CELE_T01E8.8, BPTI/Kunitz inhibitor domain-containing protein, Caenorhabditis elegans

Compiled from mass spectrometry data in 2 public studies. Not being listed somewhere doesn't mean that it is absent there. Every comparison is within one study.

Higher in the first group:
• whole L1 larvae of Caenorhabditis elegans (wild type N2); UV-B (60 mJ/cm2, 6 h) vs mock treatment: 1.8x (n=5)
• whole L1 larvae of Caenorhabditis elegans lin-52(n771) mutants; UV-B (60 mJ/cm2, 6 h) vs mock treatment: 1.6x (n=5)
• whole adult Caenorhabditis elegans worms fed E. coli HT115; tif-1A RNAi vs control RNAi at adult day 12: 1.6x (n=5)